DEAH-box helicase 38 (DHX38), Chlorocebus sabaeus

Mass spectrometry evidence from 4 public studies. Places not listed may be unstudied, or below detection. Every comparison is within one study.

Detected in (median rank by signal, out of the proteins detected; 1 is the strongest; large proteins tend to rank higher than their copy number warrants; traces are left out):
  COS-7 cells; rank 3500 of 7900 (1 study)
  Vero E6 cells (Chlorocebus sabaeus with Severe acute respiratory syndrome coronavirus 2); rank 2700 of 4400 (3 studies, 2100 to 4000)
  Vero E6 cells; rank 3000 of 5100 (2 studies, 2000 to 4000)